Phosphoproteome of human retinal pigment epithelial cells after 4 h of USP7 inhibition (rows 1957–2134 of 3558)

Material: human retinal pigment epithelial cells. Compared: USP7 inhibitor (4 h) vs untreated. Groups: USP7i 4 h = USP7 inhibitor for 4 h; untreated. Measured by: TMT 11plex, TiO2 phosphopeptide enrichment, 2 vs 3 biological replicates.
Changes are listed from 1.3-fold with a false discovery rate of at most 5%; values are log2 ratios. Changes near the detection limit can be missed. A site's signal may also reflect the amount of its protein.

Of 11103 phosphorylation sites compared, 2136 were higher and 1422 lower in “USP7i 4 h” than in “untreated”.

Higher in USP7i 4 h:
POLR2C S124 (DNA-directed RNA polymerase II subunit RPB3) [P19387]: +0.8, 2/2 agree; DBNL S275 (Drebrin-like protein) [Q9UJU6]: +0.8, 2/2 agree; SIPA1L1 S258 (Signal-induced proliferation-associated 1-like protein 1) [O43166]: +0.8, 2/2 agree; ANKHD1 T1653 (Ankyrin repeat and KH domain-containing protein 1) [Q8IWZ3]: +0.8, 2/2 agree; ENSA S43 (Alpha-endosulfine) [O43768]: +0.8, 2/2 agree; DBNL S24 (Drebrin-like protein) [Q9UJU6]: +0.8, 2/2 agree; LMNA T424 (Prelamin-A/C) [P02545]: +0.8, 2/2 agree; ARHGEF17 S507 and/or S527 (Rho guanine nucleotide exchange factor 17) [Q96PE2]: +0.8, 2/2 agree; DDX21 T15 (Nucleolar RNA helicase 2) [Q9NR30]: +0.8, 2/2 agree; MPRIP S891 (Myosin phosphatase Rho-interacting protein) [Q6WCQ1]: +0.8, 2/2 agree; CSNK1D S382 (Casein kinase I isoform delta) [P48730]: +0.8, 2/2 agree; CIRBP S152 (Cold-inducible RNA-binding protein) [Q14011]: +0.8, 2/2 agree; AFDN S216 (Afadin) [P55196]: +0.8, 2/2 agree; ARHGEF2 S143 (Rho guanine nucleotide exchange factor 2) [Q92974]: +0.8, 2/2 agree.
CEP43 T169 (Centrosomal protein 43) [O95684]: +0.8, 2/2 agree; MARCKS S167 (Myristoylated alanine-rich C-kinase substrate) [P29966]: +0.8, 2/2 agree; MIA3 S1553 (Transport and Golgi organization protein 1 homolog) [Q5JRA6]: +0.8, 2/2 agree; DYNC1H1 T4160 (Cytoplasmic dynein 1 heavy chain 1) [Q14204]: +0.8, 2/2 agree; EIF4B S207 (Eukaryotic translation initiation factor 4B) [P23588]: +0.8, 2/2 agree; CAMSAP2 S982 (Calmodulin-regulated spectrin-associated protein 2) [Q08AD1]: +0.8, 2/2 agree; RBM14 S618 (RNA-binding protein 14) [Q96PK6]: +0.8, 2/2 agree; MAP4 S440 (Microtubule-associated protein 4) [P27816]: +0.8, 2/2 agree; SZT2 S1225 (KICSTOR complex protein SZT2) [Q5T011]: +0.8, 2/2 agree; PRRC2A S160 (Protein PRRC2A) [P48634]: +0.8, 2/2 agree; SEPTIN9 S59 (Septin-9) [Q9UHD8]: +0.8, 2/2 agree; GTSE1 S480 (G2 and S phase-expressed protein 1) [Q9NYZ3]: +0.8, 2/2 agree; CTTN S298 (Src substrate cortactin) [Q14247]: +0.8, 2/2 agree; NFIB S328 (Nuclear factor 1 B-type) [O00712]: +0.8, 2/2 agree.
RETREG3 S26 (Reticulophagy regulator 3) [Q86VR2]: +0.8, 2/2 agree; DIS3 S730 (Exosome complex exonuclease RRP44) [Q9Y2L1]: +0.8, 2/2 agree; RRP15 S11 (RRP15-like protein) [Q9Y3B9]: +0.8, 2/2 agree; PSMD11 S23 (26S proteasome non-ATPase regulatory subunit 11) [O00231]: +0.8, 2/2 agree; RAPH1 S1183 (Ras-associated and pleckstrin homology domains-containing protein 1) [Q70E73]: +0.8, 2/2 agree; ACIN1 S863 (Apoptotic chromatin condensation inducer in the nucleus) [Q9UKV3]: +0.8, 2/2 agree; ARHGAP29 S190 (Rho GTPase-activating protein 29) [Q52LW3]: +0.8, 2/2 agree; TOP2B S1576 (DNA topoisomerase 2-beta) [Q02880]: +0.8, 2/2 agree; BAZ1B S1342 (Tyrosine-protein kinase BAZ1B) [Q9UIG0]: +0.8, 2/2 agree; NAV1 S490 (Neuron navigator 1) [Q8NEY1]: +0.8, 2/2 agree; THRAP3 S575 (Thyroid hormone receptor-associated protein 3) [Q9Y2W1]: +0.8, 2/2 agree; PHLDB2 T574 (Pleckstrin homology-like domain family B member 2) [Q86SQ0]: +0.8, 2/2 agree; ZC3H13 S1364 (Zinc finger CCCH domain-containing protein 13) [Q5T200]: +0.8, 2/2 agree; PHLDB1 S430 (Pleckstrin homology-like domain family B member 1) [Q86UU1]: +0.8, 2/2 agree.
PCF11 S777 (Pre-mRNA cleavage complex 2 protein Pcf11) [O94913]: +0.8, 2/2 agree; TNS1 S1228 (Tensin-1) [Q9HBL0]: +0.8, 2/2 agree; SNAP23 S34 (Synaptosomal-associated protein 23) [O00161]: +0.8, 2/2 agree; RASAL2 S838 and/or S841 (Ras GTPase-activating protein nGAP) [Q9UJF2]: +0.8, 2/2 agree; PPP2R5D S88 (Serine/threonine-protein phosphatase 2A 56 kDa regulatory subunit delta isoform) [Q14738]: +0.8, 2/2 agree; ABL2 T815 (Tyrosine-protein kinase ABL2) [P42684]: +0.8, 2/2 agree; MACO1 S244 (Macoilin) [Q8N5G2]: +0.8, 2/2 agree; GTF3C1 S1632 (General transcription factor 3C polypeptide 1) [Q12789]: +0.8, 2/2 agree; TP53BP1 S1426 (TP53-binding protein 1) [Q12888]: +0.8, 2/2 agree; TRA2B S215 (Transformer-2 protein homolog beta) [P62995]: +0.8, 2/2 agree; CCDC9B S387 (Coiled-coil domain-containing protein 9B) [Q6ZUT6]: +0.8, 2/2 agree; PLEKHA5 S937 (Pleckstrin homology domain-containing family A member 5) [Q9HAU0]: +0.8, 2/2 agree; CCDC15 S709 (Coiled-coil domain-containing protein 15) [Q0P6D6]: +0.8, 2/2 agree; HNRNPK T39 (Heterogeneous nuclear ribonucleoprotein K) [P61978]: +0.8, 2/2 agree.
EGFR S995 (Epidermal growth factor receptor) [P00533]: +0.8, 2/2 agree; SON S1076 (Protein SON) [P18583]: +0.8, 2/2 agree; FKBP4 T436 (Peptidyl-prolyl cis-trans isomerase FKBP4) [Q02790]: +0.8, 2/2 agree; MTMR1 S647 (Phosphatidylinositol-3-phosphate phosphatase MTMR1) [Q13613]: +0.8, 2/2 agree; NOP2 S58 (28S rRNA (cytosine(4447)-C(5))-methyltransferase) [P46087]: +0.8, 2/2 agree; HTATSF1 S387 (17S U2 SnRNP complex component HTATSF1) [O43719]: +0.8, 2/2 agree; CBX5 S110 (Chromobox protein homolog 5) [P45973]: +0.8, 2/2 agree; SCRIB T1549 (Protein scribble homolog) [Q14160]: +0.8, 2/2 agree; PAICS T238 (Bifunctional phosphoribosylaminoimidazole carboxylase/phosphoribosylaminoimidazole succinocarboxamide synthetase) [P22234]: +0.8, 2/2 agree; NCBP3 S444 (Nuclear cap-binding protein subunit 3) [Q53F19]: +0.8, 2/2 agree; SEPTIN9 S22 (Septin-9) [Q9UHD8]: +0.8, 2/2 agree; GLUD1 S501 (Glutamate dehydrogenase 1, mitochondrial) [P00367]: +0.8, 2/2 agree; CDC42EP3 S100 (Cdc42 effector protein 3) [Q9UKI2]: +0.8, 2/2 agree; TMPO S436 (Lamina-associated polypeptide 2, isoform alpha) [P42166]: +0.8, 2/2 agree.
PPP2R5D S89 (Serine/threonine-protein phosphatase 2A 56 kDa regulatory subunit delta isoform) [Q14738]: +0.8, 2/2 agree; TLN1 S405 (Talin-1) [Q9Y490]: +0.8, 2/2 agree; PPP1R12A S618 (Protein phosphatase 1 regulatory subunit 12A) [O14974]: +0.8, 2/2 agree; TUBA1B/TUBA4A S340 (Tubulin alpha-1B chain) [P68363]: +0.8, 2/2 agree; MPRIP S977 (Myosin phosphatase Rho-interacting protein) [Q6WCQ1]: +0.8, 2/2 agree; MARK3 S601 (MAP/microtubule affinity-regulating kinase 3) [P27448]: +0.8, 2/2 agree; NUDC S97 (Nuclear migration protein nudC) [Q9Y266]: +0.8, 2/2 agree; CDCA3 S192 (Cell division cycle-associated protein 3) [Q99618]: +0.8, 2/2 agree; EIF4G1 S1092 (Eukaryotic translation initiation factor 4 gamma 1) [Q04637]: +0.8, 2/2 agree; NEMF S798 (Ribosome quality control complex subunit NEMF) [O60524]: +0.8, 2/2 agree; ARCN1 S259 (Coatomer subunit delta) [P48444]: +0.8, 2/2 agree; Q6ZSR9 S285 (Uncharacterized protein FLJ45252): +0.8, 2/2 agree; RECQL S597 (ATP-dependent DNA helicase Q1) [P46063]: +0.8, 2/2 agree; NUP153 S320 (Nuclear pore complex protein Nup153) [P49790]: +0.8, 2/2 agree.
TCOF1 T173 (Treacle protein) [Q13428]: +0.8, 2/2 agree; CDCA2 S400 (Cell division cycle-associated protein 2) [Q69YH5]: +0.8, 2/2 agree; IQSEC2 S393 (IQ motif and SEC7 domain-containing protein 2) [Q5JU85]: +0.8, 2/2 agree; EPS15 S324 (Epidermal growth factor receptor substrate 15) [P42566]: +0.8, 2/2 agree; NRP1 T919 (Neuropilin-1) [O14786]: +0.8, 2/2 agree.

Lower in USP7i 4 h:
APIP S89 (Methylthioribulose-1-phosphate dehydratase) [Q96GX9]: -0.5, 2/2 agree; MAP3K4 S499 (Mitogen-activated protein kinase kinase kinase 4) [Q9Y6R4]: -0.5, 2/2 agree; GPRIN1 S73 (G protein-regulated inducer of neurite outgrowth 1) [Q7Z2K8]: -0.5, 2/2 agree; PPP2R5E S30 (Serine/threonine-protein phosphatase 2A 56 kDa regulatory subunit epsilon isoform) [Q16537]: -0.5, 2/2 agree; TCOF1 S233 (Treacle protein) [Q13428]: -0.5, 2/2 agree; RBM15 S294 (RNA-binding protein 15) [Q96T37]: -0.5, 2/2 agree; NDRG1 T328 (Protein NDRG1) [Q92597]: -0.5, 2/2 agree; ALKBH5 S375 (RNA demethylase ALKBH5) [Q6P6C2]: -0.5, 2/2 agree; STX4 S117 (Syntaxin-4) [Q12846]: -0.5, 2/2 agree; CCDC25 S204 (Coiled-coil domain-containing protein 25) [Q86WR0]: -0.5, 2/2 agree; CHAMP1 S204 (Chromosome alignment-maintaining phosphoprotein 1) [Q96JM3]: -0.5, 2/2 agree.
SHCBP1 S634 (SHC SH2 domain-binding protein 1) [Q8NEM2]: -0.5, 2/2 agree; NSUN2 S743 (RNA cytosine C(5)-methyltransferase NSUN2) [Q08J23]: -0.5, 2/2 agree; XRCC1 S241 (DNA repair protein XRCC1) [P18887]: -0.5, 2/2 agree; FRMD6 S525 (FERM domain-containing protein 6) [Q96NE9]: -0.5, 2/2 agree; RBM8A S24 (RNA-binding protein 8A) [Q9Y5S9]: -0.5, 2/2 agree; ZFYVE19 S144 (Abscission/NoCut checkpoint regulator) [Q96K21]: -0.5, 2/2 agree; SURF6 S138 (Surfeit locus protein 6) [O75683]: -0.5, 2/2 agree; HNRNPD S80 (Heterogeneous nuclear ribonucleoprotein D0) [Q14103]: -0.5, 2/2 agree; XKR8 S391 (XK-related protein 8) [Q9H6D3]: -0.5, 2/2 agree; RAPGEF1 S360 (Rap guanine nucleotide exchange factor 1) [Q13905]: -0.5, 2/2 agree; BAIAP2 S325 (BAR/IMD domain-containing adapter protein 2) [Q9UQB8]: -0.5, 2/2 agree.
HMGA2 S44 (High mobility group protein HMGI-C) [P52926]: -0.5, 2/2 agree; TACC1 S52 (Transforming acidic coiled-coil-containing protein 1) [O75410]: -0.5, 2/2 agree; RRP1B S736 (Ribosomal RNA processing protein 1 homolog B) [Q14684]: -0.5, 2/2 agree; ZC3HAV1 T273 (Zinc finger CCCH-type antiviral protein 1) [Q7Z2W4]: -0.5, 2/2 agree; SEPTIN9 S80 (Septin-9) [Q9UHD8]: -0.5, 2/2 agree; NUP93 S767 (Nuclear pore complex protein Nup93) [Q8N1F7]: -0.5, 2/2 agree; TOE1 S11 (Target of EGR1 protein 1) [Q96GM8]: -0.5, 2/2 agree; TXNRD3 S4 (Thioredoxin reductase 3) [Q86VQ6]: -0.5, 2/2 agree; GTF3C3 S43 (General transcription factor 3C polypeptide 3) [Q9Y5Q9]: -0.5, 2/2 agree; TACC1 S44 (Transforming acidic coiled-coil-containing protein 1) [O75410]: -0.5, 2/2 agree; SF3B2 T311 (Splicing factor 3B subunit 2) [Q13435]: -0.5, 2/2 agree.
PACS1 S534 (Phosphofurin acidic cluster sorting protein 1) [Q6VY07]: -0.5, 2/2 agree; NCL T69 (Nucleolin) [P19338]: -0.5, 2/2 agree; HACD3 S135 (Very-long-chain (3R)-3-hydroxyacyl-CoA dehydratase 3) [Q9P035]: -0.5, 2/2 agree; MKI67 S1679 (Proliferation marker protein Ki-67) [P46013]: -0.5, 2/2 agree; H1-4 T146 (Histone H1.4) [P10412]: -0.5, 2/2 agree; LRWD1 S243 (Leucine-rich repeat and WD repeat-containing protein 1) [Q9UFC0]: -0.5, 2/2 agree; CHAF1A S951 (Chromatin assembly factor 1 subunit A) [Q13111]: -0.5, 2/2 agree; UIMC1 S653 (BRCA1-A complex subunit RAP80) [Q96RL1]: -0.5, 2/2 agree; SYNPO S685 (Synaptopodin) [Q8N3V7]: -0.5, 2/2 agree; NCOA7 S502 (Nuclear receptor coactivator 7) [Q8NI08]: -0.5, 2/2 agree; PALM2AKAP2 S377 (PALM2-AKAP2 fusion protein) [Q9Y2D5]: -0.5, 2/2 agree.
CCAR2 S678 (Cell cycle and apoptosis regulator protein 2) [Q8N163]: -0.5, 2/2 agree; SLBP S20 (Histone RNA hairpin-binding protein) [Q14493]: -0.5, 2/2 agree; SUDS3 S45 and/or T49 and/or S53 (Sin3 histone deacetylase corepressor complex component SDS3) [Q9H7L9]: -0.5, 2/2 agree; EIF2B5 S544 (Translation initiation factor eIF2B subunit epsilon) [Q13144]: -0.5, 2/2 agree; DENR S73 (Density-regulated protein) [O43583]: -0.5, 2/2 agree; RIF1 S2243 (Telomere-associated protein RIF1) [Q5UIP0]: -0.5, 2/2 agree; CEP152 S1461 (Centrosomal protein of 152 kDa) [O94986]: -0.5, 2/2 agree; DCBLD2 S724 (Discoidin, CUB and LCCL domain-containing protein 2) [Q96PD2]: -0.5, 2/2 agree; SRRM2 S780 (Serine/arginine repetitive matrix protein 2) [Q9UQ35]: -0.5, 2/2 agree; IWS1 T317 (Protein IWS1 homolog) [Q96ST2]: -0.5, 2/2 agree; PPP1R14B T143 (Protein phosphatase 1 regulatory subunit 14B) [Q96C90]: -0.5, 2/2 agree.
PRPF38B S529 (Pre-mRNA-splicing factor 38B) [Q5VTL8]: -0.5, 2/2 agree; SRRM1 S597 (Serine/arginine repetitive matrix protein 1) [Q8IYB3]: -0.5, 2/2 agree; SP110 S256 (Sp110 nuclear body protein) [Q9HB58]: -0.5, 2/2 agree; IRS2 S620 (Insulin receptor substrate 2) [Q9Y4H2]: -0.5, 2/2 agree; SRRM2 S1499 (Serine/arginine repetitive matrix protein 2) [Q9UQ35]: -0.5, 2/2 agree; FNBP4 S432 (Formin-binding protein 4) [Q8N3X1]: -0.5, 2/2 agree; CHAMP1 S214 (Chromosome alignment-maintaining phosphoprotein 1) [Q96JM3]: -0.5, 2/2 agree; FOXK1 S223 (Forkhead box protein K1) [P85037]: -0.5, 2/2 agree; ARHGEF18 S1291 (Rho guanine nucleotide exchange factor 18) [Q6ZSZ5]: -0.5, 2/2 agree; NDEL1 S194 (Nuclear distribution protein nudE-like 1) [Q9GZM8]: -0.5, 2/2 agree; RAI14 S286 (Ankycorbin) [Q9P0K7]: -0.5, 2/2 agree.
AHNAK S177 (Neuroblast differentiation-associated protein AHNAK) [Q09666]: -0.5, 2/2 agree; SEMA4B S793 (Semaphorin-4B) [Q9NPR2]: -0.5, 2/2 agree; RFC1 S311 (Replication factor C subunit 1) [P35251]: -0.5, 2/2 agree; SMARCA5 S66 (SWI/SNF-related matrix-associated actin-dependent regulator of chromatin subfamily A member 5) [O60264]: -0.5, 2/2 agree; GLYR1 S151 (Cytokine-like nuclear factor N-PAC) [Q49A26]: -0.5, 2/2 agree; SON S1769 (Protein SON) [P18583]: -0.5, 2/2 agree; MED19 S226 (Mediator of RNA polymerase II transcription subunit 19) [A0JLT2]: -0.5, 2/2 agree; SRP72 S621 (Signal recognition particle subunit SRP72) [O76094]: -0.5, 2/2 agree; TERF2IP S203 (Telomeric repeat-binding factor 2-interacting protein 1) [Q9NYB0]: -0.5, 2/2 agree; SETD2 S624 (Histone-lysine N-methyltransferase SETD2) [Q9BYW2]: -0.5, 2/2 agree; SON S1831 and/or S1832 (Protein SON) [P18583]: -0.5, 2/2 agree.
SRRM2 S839 (Serine/arginine repetitive matrix protein 2) [Q9UQ35]: -0.5, 2/2 agree; PEA15 S116 (Astrocytic phosphoprotein PEA-15) [Q15121]: -0.5, 2/2 agree; SPDL1 S555 (Protein Spindly) [Q96EA4]: -0.5, 2/2 agree; TLK1 S134 (Serine/threonine-protein kinase tousled-like 1) [Q9UKI8]: -0.5, 2/2 agree; RYBP S99 (RING1 and YY1-binding protein) [Q8N488]: -0.5, 2/2 agree; DLG5 S1209 (Disks large homolog 5) [Q8TDM6]: -0.5, 2/2 agree; FOXK1 S101 (Forkhead box protein K1) [P85037]: -0.5, 2/2 agree; FRMD4A S711 (FERM domain-containing protein 4A) [Q9P2Q2]: -0.5, 2/2 agree; TRIO S2429 (Triple functional domain protein) [O75962]: -0.5, 2/2 agree; RBM15B T551 (Putative RNA-binding protein 15B) [Q8NDT2]: -0.5, 2/2 agree; H1-4 T18 (Histone H1.4) [P10412]: -0.5, 2/2 agree.
MAP1B S995 (Microtubule-associated protein 1B) [P46821]: -0.5, 2/2 agree.